== B6UDN1 Fructose-bisphosphate aldolase in Zea mays ==

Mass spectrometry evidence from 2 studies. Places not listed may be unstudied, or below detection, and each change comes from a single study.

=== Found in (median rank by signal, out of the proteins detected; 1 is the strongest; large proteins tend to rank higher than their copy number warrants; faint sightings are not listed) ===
embryo	rank 740 of 1700 (1 study)
root	rank 1300 of 5200 (1 study)

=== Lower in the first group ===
callus induced from immature embryo (one month) vs immature embryo [callus induced in culture from immature zygotic embryos of maize Tuxpeño VS-535 vs immature zygotic embryos of maize Tuxpeño VS-535]: 2.3x (n=3)